**Metabolites and lipids detected in human colorectal cancer cell lines**

This page covers untreated cancer cell lines derived from the large intestine, mostly colorectal adenocarcinomas. The lines were cultured and their polar metabolites and lipids measured by liquid chromatography–mass spectrometry. The lines come from different tumours and differ in mutations such as KRAS, BRAF and mismatch-repair status.

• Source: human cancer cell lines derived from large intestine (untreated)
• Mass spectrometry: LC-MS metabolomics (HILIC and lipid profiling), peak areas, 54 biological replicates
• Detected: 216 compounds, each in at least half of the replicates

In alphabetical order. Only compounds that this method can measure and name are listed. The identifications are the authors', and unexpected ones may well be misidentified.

• 1-Methylnicotinamide
• 2'-Deoxyadenosine
• 2'-Deoxycytidine
• 2-Aminoadipic acid
• 2-Hydroxybutyric acid
• 2-Hydroxyglutaric acid
• 2-Oxoglutaric acid
• 3-Methyladipic acid or Pimelic acid
• 3-Phosphoglyceric acid
• 4-Pyridoxic acid
• 5-Hydroxyindoleacetic acid
• 6-Phosphogluconic acid
• Acetylcholine
• Acetylglycine
• Aconitic acid
• Adenine
• Adenosine
• Adipic acid
• Alanine
• Allantoin
• AMP
• Anserine
• Anthranilic acid
• Arginine
• Asparagine
• Aspartic acid
• beta-Alanine
• Betaine
• Butyrylcarnitine or Isobutyrylcarnitine
• cAMP
• CAR 12:0
• CAR 14:0
• CAR 16:0
• CAR 18:0
• CAR 18:1
• CAR 20:4
• CAR 2:0
• CAR 3:0
• CAR 3:0;DC
• CAR 6:0
• Carnitine
• Carnosine
• CE 14:0
• CE 16:0
• CE 16:1
• CE 18:0
• CE 18:1
• CE 18:2
• CE 18:3
• CE 20:3
• CE 20:4
• CE 20:5
• CE 22:6
• Choline
• Citric acid
• Citrulline
• CMP
• Creatine
• Creatinine
• Cystathionine
• Cytidine
• dCMP
• DG 34:1
• DG 34:2
• DG 36:1
• DG 36:2
• Dihydroxyacetone phosphate or Glyceraldehyde 3-phosphate
• Dimethylglycine
• Erythrose 4-phosphate
• Fumaric acid or Maleic acid or 2-Oxoisovaleric acid
• GABA
• Gamma-butyrobetaine
• Glucuronic acid
• Glutamic acid
• Glutamine
• Glutathione
• Glutathione disulfide
• Glycerol 3-phosphate
• Glycerophosphocholine
• Glycine
• Glycodeoxycholic acid or Glycochenodeoxycholic acid
• GMP
• Guanosine
• Heptanoylcarnitine
• Hexose
• Hexose phosphate
• Hippuric acid
• Histidine
• Homocysteine
• Hydroxyproline
• Hypoxanthine
• Inosine
• Inositol
• Isocitric acid
• Isoleucine
• Kynurenic acid
• Kynurenine
• Lactic acid
• Leucine
• LPC 14:0
• LPC 16:0
• LPC 16:1
• LPC 18:0
• LPC 18:1
• LPC 18:2
• LPC 20:3
• LPC 20:4
• LPC 22:6
• LPE 16:0
• LPE 18:0
• LPE 18:1
• LPE 20:4
• LPE 22:6
• Lysine
• Malic acid
• Malondialdehyde
• Methionine
• Methionine sulfoxide
• NAD+
• NADP+
• Nicotinamide
• NMMA
• Ornithine
• Oxalic acid
• Pantothenic acid
• PC 32:0
• PC 32:1
• PC 32:2
• PC 34:1
• PC 34:2
• PC 34:3
• PC 34:4
• PC 36:1
• PC 36:2
• PC 36:3
• PC 36:4
• PC 38:2
• PC 38:4
• PC 38:5
• PC 38:6
• PC 40:6
• Phenylalanine
• Phosphocreatine
• Phosphoenolpyruvic acid
• Proline
• Putrescine
• Pyroglutamic acid
• Ribose 5-phosphate or Ribulose 5-phosphate
• S-Adenosylhomocysteine
• Sarcosine
• Serine
• Serotonin
• SM 34:1;O2
• SM 34:2;O2
• SM 40:1;O2
• SM with a 14:0 acyl chain
• SM with a 18:0 acyl chain
• SM with a 18:1 acyl chain
• SM with a 18:2 acyl chain
• SM with a 22:1 acyl chain
• SM with a 24:0 acyl chain
• SM with a 24:1 acyl chain
• Sorbitol
• Succinic acid or Methylmalonic acid
• Symmetric dimethylarginine or Asymmetric dimethylarginine
• Taurine
• Taurocholic acid
• Taurodeoxycholic acid or Taurochenodeoxycholic acid
• TG 46:0
• TG 46:1
• TG 46:2
• TG 48:0
• TG 48:1
• TG 48:2
• TG 48:3
• TG 50:0
• TG 50:1
• TG 50:2
• TG 50:3
• TG 52:1
• TG 52:2
• TG 52:3
• TG 52:4
• TG 52:5
• TG 54:1
• TG 54:2
• TG 54:3
• TG 54:4
• TG 54:5
• TG 54:6
• TG 54:7
• TG 56:2
• TG 56:3
• TG 56:4
• TG 56:5
• TG 56:6
• TG 56:7
• TG 56:8
• TG 58:6
• TG 58:7
• TG 58:8
• Thiamine
• Threonine
• Thymidine
• Thymine
• Tryptophan
• Tyrosine
• UDP-galactose or UDP-glucose
• UMP
• Uracil
• Uric acid
• Uridine
• Valerylcarnitine or Isovalerylcarnitine or 2-Methylbutyroylcarnitine
• Valine
• Xanthine
• Xanthosine

Coverage spans glycolytic and TCA-cycle intermediates, amino acids, nucleotides, carnitines and many glycerolipid and phospholipid species. Compounds such as bile acids are more likely taken up from serum in the medium than made by the cells.